== Free fatty acids in myelin purified from wild-type mouse spinal cord at postnatal day 60 ==

Myelin was isolated by subcellular fractionation from the spinal cords of young adult wild-type mice, and its non-esterified (free) fatty acids were measured with a targeted LC-MS/MS panel. These animals are the control group for mice lacking the protease-activated receptors PAR1 or PAR2. Those receptors are cleaved and activated by proteases such as kallikrein 6, which has been implicated in damage after spinal cord injury.

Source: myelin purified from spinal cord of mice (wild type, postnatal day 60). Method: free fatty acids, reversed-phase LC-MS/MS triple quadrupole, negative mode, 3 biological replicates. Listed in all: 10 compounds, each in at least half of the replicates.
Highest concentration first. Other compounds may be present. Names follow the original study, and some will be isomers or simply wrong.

Rank	Name
1	Oleic acid
2	Palmitic acid
3	Stearic acid
4	Arachidonic acid
5	Linoleic acid
6	DHA
7	Myristic acid
8	Palmitoleic acid
9	EPA
10	Linolenic acid

Oleic, palmitic and stearic acids are the most abundant free fatty acids, and arachidonic acid follows them. The omega-3 fatty acids DHA and EPA are minor. Free fatty acid levels in isolated membranes can be raised by lipolysis during tissue handling and fractionation, so they may not exactly match levels in living myelin.